## Zgpat, Zinc finger CCCH-type with G patch domain-containing protein in Rattus norvegicus

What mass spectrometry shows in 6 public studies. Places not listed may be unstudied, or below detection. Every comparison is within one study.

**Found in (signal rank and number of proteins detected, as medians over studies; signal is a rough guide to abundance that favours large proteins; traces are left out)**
• INS-1E cells [no. 1200 of 10000 (1 study)]
• INS-1 cells [no. 2200 of 5000 (1 study)]
• INS-1 832/13 cells [no. 1700 of 3200 (1 study)]
• heart primordium [no. 4100 of 7200 (1 study)]
• primitive heart tube [no. 4400 of 7100 (1 study)]
• neurointermediate lobe of pituitary [no. 5200 of 7800 (1 study)]

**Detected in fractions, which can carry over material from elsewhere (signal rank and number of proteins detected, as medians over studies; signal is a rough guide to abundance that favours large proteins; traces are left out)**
• INS-1E cells, nucleus [no. 550 of 9300 (1 study)]
• INS-1E cells, membranes [no. 840 of 9300 (1 study)]

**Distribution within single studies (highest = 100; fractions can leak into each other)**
• fractions of INS-1E cells: nucleus 100, membranes 39, whole 25, cytoplasm 7

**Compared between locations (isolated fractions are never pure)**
• cytoplasm vs total lysate, in Rattus norvegicus INS-1E cells: 4.8-fold lower (n=3)
• nucleus vs total lysate, in Rattus norvegicus INS-1E cells: 3.8-fold higher (n=3)

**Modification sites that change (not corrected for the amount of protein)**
• S349 phosphorylation (Q5PPF5): thapsigargin vs untreated, in differentiated rat L6 myotubes: 2.4-fold higher (n=4)